Sccpdh2 – RH49330p, Drosophila melanogaster

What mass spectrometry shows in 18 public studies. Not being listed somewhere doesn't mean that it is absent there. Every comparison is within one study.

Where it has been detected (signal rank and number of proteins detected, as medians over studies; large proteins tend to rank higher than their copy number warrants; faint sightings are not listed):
• prepupa; rank 140 of 6900 (1 study)
• larva; rank 310 of 5100 (2 studies, 170 to 460)
• midgut; rank 170 of 1400 (3 studies, 170 to 380)
• whole body; rank 640 of 4300 (2 studies)
• flight muscle; rank 470 of 2200 (1 study)
• S2R+ cells; rank 850 of 4200 (1 study)
• female reproductive tract; rank 620 of 1700 (1 study)
• male accessory gland; rank 790 of 1500 (1 study)
• head; rank 1500 of 5300 (3 studies, 730 to 1600)
• testis; rank 3300 of 5700 (1 study)

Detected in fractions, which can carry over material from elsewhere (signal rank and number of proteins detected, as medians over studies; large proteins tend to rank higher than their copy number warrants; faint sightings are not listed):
• S2 cells, lipid droplets; rank 39 of 4100 (1 study)
• L2-4 cells, soluble nuclear extract; rank 810 of 3800 (1 study)

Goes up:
• RpS3 heterozygous mutant vs wild type — wing imaginal discs of third-instar larvae of Drosophila melanogaster — 1.5-fold (n=3)

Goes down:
• salm knockdown vs wild type — indirect flight muscles of adult Drosophila melanogaster — 1.6-fold (n=2)

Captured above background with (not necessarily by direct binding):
• Golgi Mgat2-TurboID vs cytosolic V5-TurboID labeling — NeutrAvidin pull-downs of biotinylated proteins from fat body of Drosophila melanogaster larvae 0 h after wing imaginal disc ablation — 3.7-fold (n=3)
• ER BirA*G3-ER vs cytosolic V5-TurboID labeling — NeutrAvidin pull-downs of biotinylated proteins from fat body of Drosophila melanogaster larvae 0 h after wing imaginal disc ablation — 6.6-fold (n=3)

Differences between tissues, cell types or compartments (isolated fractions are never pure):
• jump muscle vs flight muscle — Drosophila melanogaster — 2-fold lower (n=2)